Title: IBI1 (Aspartate--tRNA ligase 2, cytoplasmic) in Arabidopsis thaliana

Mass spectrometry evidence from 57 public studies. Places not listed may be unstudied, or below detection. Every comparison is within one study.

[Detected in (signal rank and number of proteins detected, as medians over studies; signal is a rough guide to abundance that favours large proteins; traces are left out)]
• leaf epidermis; rank 340 of 3700 (1 study)
• leaf epidermis (Arabidopsis thaliana with Fusarium graminearum); rank 340 of 3600 (1 study)
• root; rank 510 of 5700 (6 studies, 240 to 1100)
• cultured cells; rank 410 of 3500 (3 studies, 370 to 640)
• cell suspension culture; rank 550 of 4800 (1 study)
• dry seed; rank 500 of 2800 (1 study)
• mature pollen; rank 580 of 3700 (1 study)
• seed; rank 760 of 4600 (2 studies, 630 to 890)
• seedling; rank 850 of 4200 (16 studies, middle half 690 to 970)
• rosette; rank 840 of 3800 (3 studies, 780 to 920)
• shoot; rank 1000 of 4400 (5 studies, 420 to 1400)
• whole plant; rank 1100 of 4600 (5 studies, 840 to 2700)
• seedling (Arabidopsis thaliana with Actinacidiphila bryophytorum); rank 930 of 2400 (1 study)
• seedling (Arabidopsis thaliana with Actinacidiphila cocklensis); rank 980 of 2400 (1 study)
• leaf trichomes; rank 640 of 940 (1 study)
• leaf; rank 1300 of 2800 (11 studies, middle half 1000 to 1500)

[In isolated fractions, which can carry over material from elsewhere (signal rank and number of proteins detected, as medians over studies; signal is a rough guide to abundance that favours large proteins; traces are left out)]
• leaf, ammonium sulfate fraction; rank 240 of 1300 (1 study)
• cotyledon, soluble fraction; rank 430 of 1800 (1 study)
• cell suspension culture, soluble fraction; rank 850 of 6000 (1 study)
• seed, monosomes; rank 1100 of 6300 (1 study)
• seed, polysomes; rank 1400 of 5300 (1 study)

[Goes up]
• leaves of 28-day-old Arabidopsis thaliana plants | pNHP1 line vs wild type | 1.7-fold (n=3)
• leaves of 28-day-old Arabidopsis thaliana plants | pNHP2 line vs wild type | 1.7-fold (n=3)
• roots of Arabidopsis thaliana seedlings | G. diazotrophicus PAL5 volatiles (21 days) vs no volatiles | 2.8-fold (n=3)
• rof1 rof2 double mutant Arabidopsis thaliana seedlings vs wild-type Arabidopsis thaliana seedlings | rof1 rof2 double mutant vs wild type, both at 22 °C | 1.5-fold (n=3)

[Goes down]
• Arabidopsis thaliana Col-0 plants | carbon starvation vs control with carbon | 1.7-fold (n=4)
• Arabidopsis thaliana Col-0 plants | nitrogen starvation vs control with nitrogen | 3.1-fold (n=4)
• Arabidopsis thaliana plants | nitrogen starvation vs control with nitrogen, in atg5 knockout | 2.8-fold (n=4)
• Arabidopsis thaliana plants | nitrogen starvation vs control with nitrogen, in atg7 knockout | 2.2-fold (n=4)
• Arabidopsis thaliana plants | nitrogen starvation vs control with nitrogen, in atg8 nine-gene mutant | 2.6-fold (n=4)

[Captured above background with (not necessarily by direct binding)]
• streptavidin pull-downs of biotinylated proteins from Arabidopsis thaliana seedlings expressing TurboID | ERC1-TurboID pull-down vs TurboID alone | 2.4-fold (n=3)

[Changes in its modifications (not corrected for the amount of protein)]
• K147 ubiquitination (K-ε-GG) (Q9M084): 10-day-old Arabidopsis thaliana seedlings | dexamethasone (10 µM, 6 h, VND7 induction) vs mock, in VND7-VP16-GR line | 2.1-fold lower (n=4)